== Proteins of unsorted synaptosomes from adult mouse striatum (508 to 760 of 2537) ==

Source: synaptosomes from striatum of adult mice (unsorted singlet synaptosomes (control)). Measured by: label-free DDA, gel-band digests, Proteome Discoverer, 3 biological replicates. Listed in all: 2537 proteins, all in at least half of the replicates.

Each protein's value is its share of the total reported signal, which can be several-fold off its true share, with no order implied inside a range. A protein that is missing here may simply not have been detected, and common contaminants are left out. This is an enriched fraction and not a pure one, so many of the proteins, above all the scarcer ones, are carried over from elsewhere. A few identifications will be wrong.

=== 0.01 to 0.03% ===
Gene	Description	Usual location
Aars1	Alanine--tRNA ligase, cytoplasmic	cytoplasm and nucleus
Abi1	Abl interactor 1	cytoplasm and nucleus
Acad9	Complex I assembly factor ACAD9, mitochondrial	mitochondrion
Ache	Acetylcholinesterase	synapse and secreted
Acot7	Cytosolic acyl coenzyme A thioester hydrolase	cytoplasm and cytosol
Acsbg1	Long-chain-fatty-acid--CoA ligase ACSBG1	cytoplasm and cytoplasmic vesicle
Actg1	Actin, cytoplasmic 2	cytoplasm and cytoskeleton
Adgrl1	Adhesion G protein-coupled receptor L1	cell membrane and cell projection
Agap2	Arf-GAP with GTPase, ANK repeat and PH domain-containing protein 2	cytoplasm and nucleus
Agk	Acylglycerol kinase, mitochondrial	mitochondrion
Ahcy	Adenosylhomocysteinase	cytoplasm and melanosome
Aifm1	Apoptosis-inducing factor 1, mitochondrial	mitochondrion and cytoplasm
Ak3	GTP:AMP phosphotransferase AK3, mitochondrial	mitochondrion
Akr1b1	Aldo-keto reductase family 1 member B1	cytoplasm
Aldh1b1	Aldehyde dehydrogenase X, mitochondrial	mitochondrion
Aldh7a1	Alpha-aminoadipic semialdehyde dehydrogenase	cytoplasm and cytosol
Ampd2	AMP deaminase 2	
Anxa5	Annexin A5	
Anxa7	Annexin A7	
Aplp2	Amyloid beta precursor like protein 2	cell membrane and nucleus
Arfgap1	ADP-ribosylation factor GTPase-activating protein 1	cytoplasm and Golgi
Asl	Argininosuccinate lyase	
Atl1	Atlastin-1	endoplasmic reticulum and Golgi
Atp5mf	ATP synthase F(0) complex subunit f, mitochondrial	mitochondrion
Auh	Methylglutaconyl-CoA hydratase, mitochondrial	mitochondrion
Bpnt1	3'(2'),5'-bisphosphate nucleotidase 1	
Cacna2d3	Voltage-dependent calcium channel subunit alpha-2/delta-3	membrane
Calb2	Calretinin	synapse and cell projection
Calm2	Calmodulin-2	cytoplasm and cytoskeleton
Camk2d	Calcium/calmodulin-dependent protein kinase type II subunit delta	cell membrane and sarcolemma
Cbr1	Carbonyl reductase [NADPH] 1	cytoplasm
Cc2d1a	Coiled-coil and C2 domain-containing protein 1A	cytoplasm and nucleus
Cct7	T-complex protein 1 subunit eta	cytoplasm
Cd200	OX-2 membrane glycoprotein	cell membrane
Cdh2	Cadherin-2	cell membrane and sarcolemma
Cend1	Cell cycle exit and neuronal differentiation protein 1	membrane
Chchd6	MICOS complex subunit Mic25	mitochondrion
Cnrip1	CB1 cannabinoid receptor-interacting protein 1	
Cntnap2	Contactin-associated protein-like 2	membrane and cell projection
Cops4	COP9 signalosome complex subunit 4	cytoplasm and nucleus
Coro1c	Coronin-1C	cell membrane and cell projection
Cox5b	Cytochrome c oxidase subunit 5B, mitochondrial	mitochondrion
Cox6b1	Cytochrome c oxidase subunit 6B1	mitochondrion
Cpe	Carboxypeptidase E	cytoplasmic vesicle and secretory vesicle
Cpne5	Copine-5	perikaryon and cell projection
CSN1S2		
Csnk2a1	Casein kinase II subunit alpha	nucleus
Cspg5	Chondroitin sulfate proteoglycan 5	cell membrane and synaptic cell membrane
Cul3	Cullin-3	nucleus and Golgi
Cyb5r3	NADH-cytochrome b5 reductase 3	endoplasmic reticulum and mitochondrion
Cycs	Cytochrome c, somatic	mitochondrion
Cyld	Ubiquitin carboxyl-terminal hydrolase CYLD	cytoplasm and perinuclear region
Cyrib	CYFIP-related Rac1 interactor B	membrane and mitochondrion
Dbt	Lipoamide acyltransferase component of branched-chain alpha-keto acid dehydrogenase complex, mitochondrial	mitochondrion
Dctn1	Dynactin subunit 1	cytoplasm and cytoskeleton
Ddc	Aromatic-L-amino-acid decarboxylase	
Dgkb	Diacylglycerol kinase beta	postsynaptic cell membrane and cell membrane
Dnajc11	DnaJ homolog subfamily C member 11	mitochondrion
Dnm3	Dynamin-3	cytoplasm and cytoskeleton
Dpp3	Dipeptidyl peptidase 3	cytoplasm and cytosol
Dpysl4	Dihydropyrimidinase-related protein 4	cytoplasm
Dpysl5	Dihydropyrimidinase-related protein 5	cytoplasm
Dynll2	Dynein light chain 2, cytoplasmic	cytoplasm and cytoskeleton
Efr3b	Protein EFR3 homolog B	cell membrane and cytoplasm
Etfa	Electron transfer flavoprotein subunit alpha, mitochondrial	mitochondrion
Etfb	Electron transfer flavoprotein subunit beta	mitochondrion
Fabp3	Fatty acid-binding protein, heart	cytoplasm
Fth1	Ferritin heavy chain	cytoplasm and cytoplasmic vesicle
Gabra1	Gamma-aminobutyric acid receptor subunit alpha-1	postsynaptic cell membrane and cell membrane
Gad2	Glutamate decarboxylase 2	cytoplasm and cytosol
Gars1	Glycine--tRNA ligase	cytoplasm and mitochondrion
Gatd3	Glutamine amidotransferase-like class 1 domain-containing protein 3, mitochondrial	mitochondrion
Gdap1l1	Ganglioside-induced differentiation-associated protein 1-like 1	
Git1	ARF GTPase-activating protein GIT1	cytoplasm and presynapse
Glod4	Glyoxalase domain-containing protein 4	mitochondrion
Gnai2	Guanine nucleotide-binding protein G(i) subunit alpha-2	cytoplasm and cytoskeleton
Gnb5	Guanine nucleotide-binding protein subunit beta-5	membrane
Gpd1l	Glycerol-3-phosphate dehydrogenase 1-like protein	cytoplasm
Gphn	Gephyrin	postsynaptic cell membrane and cell membrane
Gpr158	Metabotropic glycine receptor	cell membrane and postsynaptic cell membrane
Gprin1	G protein-regulated inducer of neurite outgrowth 1	cell membrane and cell projection
Gprin3	G protein-regulated inducer of neurite outgrowth 3	
Gria3	Glutamate receptor 3	cell membrane and postsynaptic cell membrane
Gsdma	Gasdermin-A	cytoplasm and perinuclear region
Gstp1	Glutathione S-transferase P 1	cytoplasm and mitochondrion
Hba	Hemoglobin subunit alpha	
Hsd17b4	Peroxisomal multifunctional enzyme type 2	peroxisome
Hspa2	Heat shock-related 70 kDa protein 2	cytoplasm and cytoskeleton
Htt	Huntingtin	cytoplasm and nucleus
Iars2	Isoleucine--tRNA ligase, mitochondrial	mitochondrion
Idh1	Isocitrate dehydrogenase [NADP] cytoplasmic	cytoplasm and cytosol
Idh2	Isocitrate dehydrogenase [NADP], mitochondrial	mitochondrion
Iqsec1	IQ motif and SEC7 domain-containing protein 1	cytoplasm and nucleus
Itsn1	Intersectin-1	endomembrane system and synapse
Ivd	Isovaleryl-CoA dehydrogenase, mitochondrial	mitochondrion
Kctd12	BTB/POZ domain-containing protein KCTD12	presynaptic cell membrane and postsynaptic cell membrane
Kiaa0513	Uncharacterized protein KIAA0513	
Kif21a	Kinesin-like protein KIF21A	cytoplasm and cytoskeleton
Kif2a	Kinesin-like protein KIF2A	cytoplasm and cytoskeleton
Klc1	Kinesin light chain 1	cell projection and growth cone
Kpnb1	Importin subunit beta-1	cytoplasm and nucleus
KRHB4_HUMAN		
Lancl1	Glutathione S-transferase LANCL1	cytoplasm and cell membrane
Lin7a	Protein lin-7 homolog A	cell membrane and basolateral cell membrane
Lonp1	Lon protease homolog, mitochondrial	mitochondrion
Lrp1	Prolow-density lipoprotein receptor-related protein 1	cell membrane and membrane
Macf1	Microtubule-actin cross-linking factor 1, isoforms 1/2/3/4	cytoplasm and cytoskeleton
Madd	MAP kinase-activating death domain protein	cell membrane and cytoplasm
Map2	Microtubule-associated protein 2	cytoplasm and cytoskeleton
Mapre3	Microtubule-associated protein RP/EB family member 3	cytoplasm and cytoskeleton
Marcks	Myristoylated alanine-rich C-kinase substrate	cell membrane and cytoplasm
Mcu	Calcium uniporter protein, mitochondrial	mitochondrion
Mfn2	Mitofusin-2	mitochondrion
Mink1	Misshapen-like kinase 1	cytoplasm and postsynaptic density
Mlycd	Malonyl-CoA decarboxylase, mitochondrial	cytoplasm and mitochondrion
Mmut	Methylmalonyl-CoA mutase, mitochondrial	mitochondrion and cytoplasm
Mog	Myelin-oligodendrocyte glycoprotein	membrane
Mtarc2	Mitochondrial amidoxime reducing component 2	mitochondrion and peroxisome
Mthfd1l	Monofunctional C1-tetrahydrofolate synthase, mitochondrial	mitochondrion
Mtmr1	Phosphatidylinositol-3-phosphate phosphatase MTMR1	cell membrane and cytoplasm
Mtnd4	NADH-ubiquinone oxidoreductase chain 4	mitochondrion
Mtnd5	NADH-ubiquinone oxidoreductase chain 5	mitochondrion
Mtx1	Metaxin-1	mitochondrion
Myh9	Myosin-9	cytoplasm and cytoskeleton
Napa	Alpha-soluble NSF attachment protein	cell membrane
Ndufa12	NADH dehydrogenase [ubiquinone] 1 alpha subcomplex subunit 12	mitochondrion
Ndufa13	NADH dehydrogenase [ubiquinone] 1 alpha subcomplex subunit 13	mitochondrion and nucleus
Ndufa8	NADH dehydrogenase [ubiquinone] 1 alpha subcomplex subunit 8	mitochondrion
Ndufa9	NADH dehydrogenase [ubiquinone] 1 alpha subcomplex subunit 9, mitochondrial	mitochondrion
Ndufb10	NADH dehydrogenase [ubiquinone] 1 beta subcomplex subunit 10	mitochondrion
Ndufb11	NADH dehydrogenase [ubiquinone] 1 beta subcomplex subunit 11, mitochondrial	mitochondrion
Ndufb4	NADH dehydrogenase [ubiquinone] 1 beta subcomplex subunit 4	mitochondrion
Ndufb5	NADH dehydrogenase [ubiquinone] 1 beta subcomplex subunit 5, mitochondrial	mitochondrion
Ndufb8	NADH dehydrogenase [ubiquinone] 1 beta subcomplex subunit 8, mitochondrial	mitochondrion
Ndufs8	NADH dehydrogenase [ubiquinone] iron-sulfur protein 8, mitochondrial	mitochondrion
Nedd4l	E3 ubiquitin-protein ligase NEDD4-like	cytoplasm and Golgi
Nfs1	Cysteine desulfurase	mitochondrion
Nipsnap1	Protein NipSnap homolog 1	mitochondrion
Otub1	Ubiquitin thioesterase OTUB1	cytoplasm
P4hb	Protein disulfide-isomerase	endoplasmic reticulum and melanosome
Pak1	Serine/threonine-protein kinase PAK 1	cytoplasm and cell junction
Park7	Parkinson disease protein 7 homolog	cell membrane and cytoplasm
Pcbp1	Poly(rC)-binding protein 1	nucleus and cytoplasm
Pdcd6ip	Programmed cell death 6-interacting protein	cytoplasm and cytosol
Pdxk	Pyridoxal kinase	cytoplasm and cytosol
Pdxp	Chronophin	cytoplasm and cytosol
Pfkl	ATP-dependent 6-phosphofructokinase, liver type	cytoplasm
Pgd	6-phosphogluconate dehydrogenase, decarboxylating	cytoplasm
Pgm2l1	Glucose 1,6-bisphosphate synthase	cytoplasm and cytosol
Pgrmc1	Membrane-associated progesterone receptor component 1	microsome membrane and endoplasmic reticulum
Phactr1	Phosphatase and actin regulator 1	cytoplasm and synapse
Phyhipl	Phytanoyl-CoA hydroxylase-interacting protein-like	
Pip5k1c	Phosphatidylinositol 4-phosphate 5-kinase type-1 gamma	cell membrane and endomembrane system
Plpp3	Phospholipid phosphatase 3	cell membrane and basolateral cell membrane
Plxna1	Plexin-A1	cell membrane
Plxna4	Plexin-A4	cell membrane
Por	NADPH--cytochrome P450 reductase	endoplasmic reticulum
Ppp1ca	Serine/threonine-protein phosphatase PP1-alpha catalytic subunit	cytoplasm and nucleus
Ppp3cb	Serine/threonine-protein phosphatase 2B catalytic subunit beta isoform	cytoplasm
Prkaca	cAMP-dependent protein kinase catalytic subunit alpha	cytoplasm and cell membrane
Prkar2a	cAMP-dependent protein kinase type II-alpha regulatory subunit	cytoplasm and cell membrane
Psma1	Proteasome subunit alpha type-1	cytoplasm and nucleus
Psma3	Proteasome subunit alpha type-3	cytoplasm and nucleus
Psma6	Proteasome subunit alpha type-6	cytoplasm and nucleus
Psma7	Proteasome subunit alpha type-7	cytoplasm and nucleus
Psmb4	Proteasome subunit beta type-4	cytoplasm and nucleus
Ptprs	Receptor-type tyrosine-protein phosphatase S	cell membrane and cell projection
Rab35	Ras-related protein Rab-35	cell membrane and membrane
Rab5b	Ras-related protein Rab-5B	cell membrane and early endosome membrane
Rab9b	Ras-related protein Rab-9B	cell membrane and cytoplasmic vesicle
Rala	Ras-related protein Ral-A	cell membrane and cleavage furrow
Ran	GTP-binding nuclear protein Ran	nucleus and cytoplasm
Rap1b	Ras-related protein Rap-1b	cell membrane and cytoplasm
Rasal1	RasGAP-activating-like protein 1	
Rgs9	Regulator of G-protein signaling 9	membrane
Rhoa	Transforming protein RhoA	cell membrane and cytoplasm
Rhob	Rho-related GTP-binding protein RhoB	late endosome membrane and cell membrane
Rims1	Regulating synaptic membrane exocytosis protein 1	cell membrane and synapse
Rpn1	Dolichyl-diphosphooligosaccharide--protein glycosyltransferase subunit 1	endoplasmic reticulum
Rufy3	Protein RUFY3	cytoplasm and endomembrane system
Sacm1l	Phosphatidylinositol-3-phosphatase SAC1	endoplasmic reticulum and Golgi
Sbf1	Myotubularin-related protein 5	cytoplasm and perinuclear region
Scai	Protein SCAI	membrane and nucleus
Scn2b	Sodium channel regulatory subunit beta-2	cell membrane and cell projection
Scn4b	Sodium channel regulatory subunit beta-4	cell membrane
Selenbp2	Selenium-binding protein 2	nucleus and cytoplasm
Serpinb1a	Leukocyte elastase inhibitor A	secreted and cytoplasm
Sfxn5	Sideroflexin-5	mitochondrion
Sirt2	NAD-dependent protein deacetylase sirtuin-2	nucleus and cytoplasm
Slc25a23	Mitochondrial adenyl nucleotide antiporter SLC25A23	mitochondrion
Slc30a3	Probable proton-coupled zinc antiporter SLC30A3	cytoplasmic vesicle and secretory vesicle
Slc6a7	Sodium-dependent proline transporter	synaptic cell membrane
Slc8a1	Sodium/calcium exchanger 1	cell membrane
Snph	Syntaphilin	membrane and synapse
Sptb	Spectrin beta chain, erythrocytic	cytoplasm and cytoskeleton
Srgap3	SLIT-ROBO Rho GTPase-activating protein 3	
St13	Hsc70-interacting protein	cytoplasm
Strap	Serine-threonine kinase receptor-associated protein	cytoplasm and nucleus
Strn	Striatin	cytoplasm and membrane
Stx12	Syntaxin-12	endosome membrane and Golgi
Stxbp5	Syntaxin-binding protein 5	cytoplasm and cell membrane
Sv2c	Synaptic vesicle glycoprotein 2C	cytoplasmic vesicle and secretory vesicle
Taldo1	Transaldolase	nucleus and cytoplasm
Th	Tyrosine 3-monooxygenase	cytoplasm and perinuclear region
Tmem126a	Transmembrane protein 126A	mitochondrion
Tmod2	Tropomodulin-2	cytoplasm and cytoskeleton
Tmx2	Thioredoxin-related transmembrane protein 2	endoplasmic reticulum and mitochondrion
Tnik	Traf2 and NCK-interacting protein kinase	nucleus and cytoplasm
Tprg1l	Tumor protein p63-regulated gene 1-like protein	cytoplasmic vesicle and secretory vesicle
Tspan7	Tetraspanin-7	membrane
Ttc7b	Tetratricopeptide repeat protein 7B	cytoplasm and cytosol
Ube2n	Ubiquitin-conjugating enzyme E2 N	nucleus and cytoplasm
Ubr4	E3 ubiquitin-protein ligase UBR4	cytoplasm and cytoskeleton
Ugp2	UTP--glucose-1-phosphate uridylyltransferase	cytoplasm
Vapb	Vesicle-associated membrane protein-associated protein B	endoplasmic reticulum
Vat1	Synaptic vesicle membrane protein VAT-1 homolog	cytoplasm and mitochondrion
Vcl	Vinculin	cell membrane and cell junction
Vps13c	Intermembrane lipid transfer protein VPS13C	mitochondrion and lipid droplet
Vps16	Vacuolar protein sorting-associated protein 16 homolog	late endosome membrane and lysosome
Yars1	Tyrosine--tRNA ligase, cytoplasmic	cytoplasm and nucleus

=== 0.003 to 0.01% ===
Gene	Description	Usual location
Acot1	Acyl-coenzyme A thioesterase 1	cytoplasm and cytosol
Apoo	MICOS complex subunit Mic26	mitochondrion and endoplasmic reticulum
Bcs1l	Mitochondrial chaperone BCS1	mitochondrion
Clasp2	CLIP-associating protein 2	cytoplasm and cytoskeleton
Cops6	COP9 signalosome complex subunit 6	cytoplasm and nucleus
Dlgap3	Disks large-associated protein 3	cell membrane and postsynaptic density
Echs1	Enoyl-CoA hydratase, mitochondrial	mitochondrion
Fam171a2	Protein FAM171A2	membrane
Grb2	Growth factor receptor-bound protein 2	nucleus and cytoplasm
Hal	Histidine ammonia-lyase	
Hycc2	Hyccin 2	cytoplasm and cytosol
Kctd16	BTB/POZ domain-containing protein KCTD16	presynaptic cell membrane and postsynaptic cell membrane
Lap3	Cytosol aminopeptidase	cytoplasm
Mtcl3	Microtubule cross-linking factor 3	membrane
Nars1	Asparagine--tRNA ligase, cytoplasmic	cytoplasm
Ndufb9	NADH dehydrogenase [ubiquinone] 1 beta subcomplex subunit 9	mitochondrion
Nlgn3	Neuroligin-3	cell membrane and synapse
Nsfl1c	NSFL1 cofactor p47	nucleus and Golgi
Nt5dc3	5'-nucleotidase domain-containing protein 3	
Psat1	Phosphoserine aminotransferase	
Psmd13	26S proteasome non-ATPase regulatory subunit 13	
Pura	Transcriptional activator protein Pur-alpha	nucleus
Rgs7	Regulator of G-protein signaling 7	cytoplasm and cytosol
Rock2	Rho-associated protein kinase 2	cytoplasm and cell membrane
Snx6	Sorting nexin-6	early endosome membrane and cytoplasmic vesicle
Spata2l	Spermatogenesis-associated protein 2-like protein	
Srr	Serine racemase	
Stmn1	Stathmin	cytoplasm and cytoskeleton
Stx7	Syntaxin-7	early endosome membrane
Suclg1	Succinate--CoA ligase [ADP/GDP-forming] subunit alpha, mitochondrial	mitochondrion
Synpo	Synaptopodin	cytoplasm and cytoskeleton
Syt7	Synaptotagmin-7	cell membrane and presynaptic cell membrane
Tpm3	Tropomyosin alpha-3 chain	cytoplasm and cytoskeleton